**SM 43:0**

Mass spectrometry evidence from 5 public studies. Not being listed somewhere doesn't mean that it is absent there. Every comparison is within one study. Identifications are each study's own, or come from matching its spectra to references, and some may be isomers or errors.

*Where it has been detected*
sciatic nerve (Mus musculus)	2 studies
blood plasma (Mus musculus)	2 studies
blood plasma (Homo sapiens)	1 study
Huh-7 Lok cells (Homo sapiens)	1 study
pancreatic cyst fluid (Homo sapiens)	1 study
kidney (Mus musculus)	1 study
dorsal root ganglion (Mus musculus)	1 study